TPT1-like protein (Q56UQ5), Homo sapiens

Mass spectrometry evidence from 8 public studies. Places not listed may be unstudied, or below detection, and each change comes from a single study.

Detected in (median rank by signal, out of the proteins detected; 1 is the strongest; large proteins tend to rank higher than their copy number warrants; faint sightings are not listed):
* ACH-3P cells | rank 400 of 2600 (1 study)
* aortic smooth muscle cells | rank 920 of 5300 (1 study)
* Caki-1 cells | rank 880 of 2200 (1 study)
* C-33 A cells | rank 710 of 1400 (1 study)
* SiHa cells | rank 930 of 1400 (1 study)
* medulloblastoma | rank 2300 of 7200 (1 study)
* semen | rank 1200 of 1800 (1 study)

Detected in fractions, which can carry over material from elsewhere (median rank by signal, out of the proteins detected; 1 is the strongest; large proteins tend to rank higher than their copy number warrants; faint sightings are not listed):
* MDA-MB-231 cells, extracellular vesicles | rank 310 of 2000 (1 study)
* HEK293 cells, soluble fraction | rank 1000 of 4300 (1 study)